**Glutamine synthetase (BV898_14184) in Hypsibius exemplaris [A0A1W0W8N8]**

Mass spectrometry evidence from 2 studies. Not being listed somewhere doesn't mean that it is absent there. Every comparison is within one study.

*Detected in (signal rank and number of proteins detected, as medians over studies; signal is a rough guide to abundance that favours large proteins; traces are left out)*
- whole body; #440 of 2000 (1 study)
- whole organism; #620 of 2700 (1 study)

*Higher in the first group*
- 500 Gy gamma irradiation with 18 h recovery vs untreated, in whole adult Hypsibius exemplaris tardigrades: 1.6× (n=3)